## Staphylococcus aureus SAOUHSC_00308 – Lipoate--protein ligase

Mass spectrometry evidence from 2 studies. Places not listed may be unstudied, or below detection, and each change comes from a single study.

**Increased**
Staphylococcus aureus USA300 JE2 strains grown in Mueller-Hinton broth; monensin-resistant mutant 2 vs susceptible parent strain: 1.3x (n=2)
Staphylococcus aureus USA300 JE2 strains grown in Mueller-Hinton broth; monensin-resistant mutant 3 vs susceptible parent strain: 1.6x (n=2)
Staphylococcus aureus USA300 JE2 strains grown in Mueller-Hinton broth; monensin-resistant mutant 4 vs susceptible parent strain: 1.5x (n=2)
Staphylococcus aureus NCTC 8325 cultures in stationary growth phase; 3.13 µM I16 vs DMSO, stationary phase: 1.9x (n=3)